# Pseudomonas aeruginosa PA14_14530, Cyclic-guanylate-specific phosphodiesterase

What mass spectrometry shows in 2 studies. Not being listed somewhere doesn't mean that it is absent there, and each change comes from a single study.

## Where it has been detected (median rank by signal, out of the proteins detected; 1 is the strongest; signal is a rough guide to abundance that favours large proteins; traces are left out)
  pellicle biofilm  #980 of 1800 (1 study)
  cultured cells  #2000 of 4400 (1 study)

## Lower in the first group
  nutrient-replete growth vs 48 h nitrogen starvation, in Pseudomonas aeruginosa UCBPP-PA14 cells in MOPS minimal medium: 5.5-fold (n=4)